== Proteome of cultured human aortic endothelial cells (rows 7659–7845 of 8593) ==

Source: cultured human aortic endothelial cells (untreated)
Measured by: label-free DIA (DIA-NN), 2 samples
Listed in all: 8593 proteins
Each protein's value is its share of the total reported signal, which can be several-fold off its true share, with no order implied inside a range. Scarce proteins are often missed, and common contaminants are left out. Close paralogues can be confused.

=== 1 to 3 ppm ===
ABHD13
ACVR1B
ADAM19
ADAT1
ANKIB1
ANKRD46
AP1AR
APC
ARSD
ATAD2
ATG14
ATG4C
ATXN7L3
BACH1
BAIAP2L2
BBS7
BIRC5
BLTP3A
BLTP3B
BMI1
BTBD2
BTN3A3
C15orf39
C16orf87
C1orf216
C1orf43
C1RL
CAMKK1
CCDC149
CCND3
CD302
CDCA7L
CENPF
CHD9
CHST1
CHST15
CLMN
CLN8
CNTN3
COQ8A
CPEB2
CYTL1
DCAF10
DEF8
DHDDS
DUSP14
DYRK1B
ECT2
EDRF1
EEF2KMT
EFNA5
EGFR
EIF4E3
ENPP1
FANCD2
FAT1
FBLN7
FBXL19
FBXO17
FBXO9
FBXW5
FKBPL
FZD8
FZR1
GAB1
GANC
GATAD1
GCHFR
GLYCTK
GORAB
GPT2
GTPBP2
HECA
HMGN3
HVCN1
IFNAR2
IL4I1
ING3
INPP5B
ITFG2
ITGA11
ITGB1BP1
JAK2
KIAA0513
KLHDC2
LRR1
LRRC28
MAML1
MASTL
MBD4
MBTPS1
MED26
MEF2A/MEF2C/MEF2D
METTL25
MFNG
MPPE1
MPV17L2
MRM2
MTFMT
NCBP2AS2
NCR3LG1
NDFIP1
NECTIN3
NIPA1
NKIRAS1
NLGN1
OCLN
OSCP1
OSMR
PCDHGB4/PCDHGB5
PER1
PEX26
PHF19
PLA1A
PLEK2
PLEKHA8
POMT2
PWWP3A
QSER1
RAD51
RCAN1
REST
RFTN2
RGPD5
RHOF
RTTN
RUNX1
SAV1
SAYSD1
SDCBP2
SEMA4B
SERAC1
SGCB
SHB
SIK2
SINHCAF
SIPA1L2
SKP2
SLC25A30
SLC25A44
SLC39A1
SLC39A7
SLC9A7
SMAD6
SMPD2
SNRNP48
SNX25
SOX4
SPATA18
SPON1
SULT1C4
TAF5L
TBC1D25
TBC1D30
TBXAS1
TEAD1
TERF1
THEMIS2
TLK1
TMEM106A
TMEM248
TMEM38B
TOM1L1
TPCN1
TRAK2
TRMT44
TRUB2
TSEN54
TSPAN5
UBE2E2
UBXN8
USP42
VSIG10
WDR24
WDSUB1
YDJC
YIPF1
ZBTB11
ZFP64
ZHX1
ZHX2
ZMAT5
ZNF324
ZNF362
ZNF48
ZNF511
ZNF644